## Sarcoplasmic/endoplasmic reticulum calcium ATPase 2 (ATP2A2), Canis lupus

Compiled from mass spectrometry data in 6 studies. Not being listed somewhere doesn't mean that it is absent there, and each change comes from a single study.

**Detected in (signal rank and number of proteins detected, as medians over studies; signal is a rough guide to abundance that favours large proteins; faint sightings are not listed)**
endothelial colony-forming cells: rank 880 of 7200 (1 study)
MDCK cells (Canis lupus familiaris with Influenza A virus): rank 530 of 1300 (1 study)
SI-6 cells (Canis lupus familiaris with Influenza A virus): rank 590 of 1300 (1 study)
MDCK cells: rank 490 of 740 (1 study)
mammary tumor: rank 850 of 2000 (1 study)

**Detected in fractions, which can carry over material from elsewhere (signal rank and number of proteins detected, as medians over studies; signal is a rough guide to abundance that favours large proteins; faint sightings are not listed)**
jejunum, mucus: rank 340 of 3500 (1 study)
ileum, mucus: rank 330 of 3100 (1 study)
duodenum, mucus: rank 380 of 3300 (1 study)
proximal colon, mucus: rank 480 of 3200 (1 study)
distal colon, mucus: rank 540 of 3600 (1 study)
cecum, mucus: rank 490 of 2700 (1 study)

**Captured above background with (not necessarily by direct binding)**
claudin 10b pull-down vs GFP alone — anti-GFP pull-downs from MDCK-C7 cells expressing tagged human claudins or GFP — 3-fold (n=4)
claudin 12 pull-down vs GFP alone — anti-GFP pull-downs from MDCK-C7 cells expressing tagged human claudins or GFP — 4.3-fold (n=4)
claudin 15 pull-down vs GFP alone — anti-GFP pull-downs from MDCK-C7 cells expressing tagged human claudins or GFP — 2.2-fold (n=4)
claudin 5 pull-down vs GFP alone — anti-GFP pull-downs from MDCK-C7 cells expressing tagged human claudins or GFP — 2.6-fold (n=4)